# O-sialoglycoprotein endopeptidase (OSGEP) in Sus scrofa [F1S8H4]

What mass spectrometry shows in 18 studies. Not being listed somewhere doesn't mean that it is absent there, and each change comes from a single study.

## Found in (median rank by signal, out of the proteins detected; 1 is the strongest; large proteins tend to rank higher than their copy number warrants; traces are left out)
- pancreas  no. 1100 of 6500 (2 studies)
- pituitary gland  no. 1600 of 6400 (1 study)
- peripheral blood mononuclear cells  no. 1100 of 2800 (1 study)
- lung  no. 1600 of 4600 (1 study)
- lung  no. 1600 of 4200 (2 studies, 1600 to 1700)
- pancreatic ductal organoids  no. 2300 of 8300 (1 study)
- liver  no. 2000 of 5600 (1 study)
- jejunum  no. 1700 of 3500 (1 study)
- granulosa cells  no. 2000 of 4300 (1 study)
- kidney  no. 1800 of 3300 (1 study)
- longissimus dorsi muscle  no. 2300 of 5100 (1 study)
- left atrium  no. 2300 of 5200 (1 study)
- left ventricle  no. 2300 of 5000 (1 study)
- right ventricle  no. 2400 of 5000 (1 study)
- heart left ventricle  no. 2000 of 3500 (1 study)
- right atrium  no. 2600 of 5200 (1 study)
- duodenum  no. 2100 of 3500 (1 study)
- skeletal muscle  no. 2000 of 3000 (1 study)
- lung lower lobe  no. 2200 of 3200 (1 study)
- endometrium  no. 3400 of 5100 (1 study)

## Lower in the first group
- 6 months vs 0 months old, large-body Lijiang pigs, in longissimus dorsi muscle of large-body Lijiang pigs: 1.5x (n=3)